**Transaldolase (tal), Mycolicibacterium smegmatis [A0QWX9]**

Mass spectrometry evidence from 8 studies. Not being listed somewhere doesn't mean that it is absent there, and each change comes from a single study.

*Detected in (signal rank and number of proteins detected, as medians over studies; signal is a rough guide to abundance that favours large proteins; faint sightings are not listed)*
  cultured cells [#100 of 2800 (7 studies, 33 to 450)]

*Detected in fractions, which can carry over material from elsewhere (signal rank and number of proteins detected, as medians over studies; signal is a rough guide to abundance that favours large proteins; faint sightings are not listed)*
  cultured cells, soluble fraction [#60 of 1600 (1 study)]
  cultured cells, ribosomes [#330 of 3100 (1 study)]